Title: Danio rerio ndufa10, NADH dehydrogenase [ubiquinone] 1 alpha subcomplex subunit 10, mitochondrial [Q6PBM0]

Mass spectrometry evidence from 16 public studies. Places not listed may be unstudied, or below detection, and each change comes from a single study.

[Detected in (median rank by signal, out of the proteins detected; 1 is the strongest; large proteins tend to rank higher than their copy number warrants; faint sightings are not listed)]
  ventricle [#170 of 5000 (1 study)]
  atrium [#240 of 5300 (1 study)]
  heart [#190 of 1200 (1 study)]
  sperm [#420 of 4700 (1 study)]
  eye [#400 of 2700 (1 study)]
  heart atrium [#230 of 830 (1 study)]
  larval trunk [#650 of 5700 (1 study)]
  liver [#640 of 5200 (1 study)]
  heart ventricle [#220 of 440 (1 study)]
  larva [#670 of 3700 (2 studies, 410 to 920)]
  endothelial cells [#530 of 2000 (1 study)]
  medulla oblongata [#320 of 580 (1 study)]
  telencephalon [#380 of 700 (1 study)]
  embryo [#700 of 1500 (1 study)]
  tectum and habenula [#480 of 720 (1 study)]
  PAC2 cells [#1500 of 6400 (1 study)]
  testis [#650 of 1100 (1 study)]

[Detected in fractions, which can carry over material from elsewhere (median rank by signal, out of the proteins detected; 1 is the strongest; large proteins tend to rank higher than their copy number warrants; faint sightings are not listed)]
  skeletal muscle, mitochondria [#53 of 1100 (1 study)]
  retina photoreceptors, outer segments [#280 of 1000 (1 study)]

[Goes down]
  bbs1 knockout vs wild type — whole eyes of adult zebrafish — 1.9× (n=4)